Title: Pyrococcus furiosus PF1386, hypothetical protein PF1386 [AAL81510.1]

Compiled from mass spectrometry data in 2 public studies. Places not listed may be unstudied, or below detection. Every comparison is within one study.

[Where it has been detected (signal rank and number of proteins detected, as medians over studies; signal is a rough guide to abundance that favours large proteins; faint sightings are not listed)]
• cultured cells; rank 360 of 720 (1 study)

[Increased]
• severe heat shock (3 h) vs control, in Pyrococcus furiosus DSM 3638 cells: 1.6x (n=2)

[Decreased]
• severe heat shock (1 h) vs control, in Pyrococcus furiosus DSM 3638 cells: 2.3x (n=2)